Title: lpxD (UDP-3-O-acylglucosamine N-acyltransferase), Acinetobacter baumannii [V5VDY4]

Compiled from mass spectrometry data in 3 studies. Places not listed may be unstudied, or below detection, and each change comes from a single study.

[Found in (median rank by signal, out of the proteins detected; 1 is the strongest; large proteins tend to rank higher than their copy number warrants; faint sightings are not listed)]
cultured cells; #820 of 1800 (3 studies, 650 to 880)

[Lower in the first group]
whole-cell lysates of Acinetobacter baumannii AB5075 grown in LB | surA skp degP triple knockout vs wild type | 3.6× (n=3)
membrane fractions of Acinetobacter baumannii AB5075 grown in LB | surA skp degP triple knockout vs wild type | quantified only in wild type (n=3)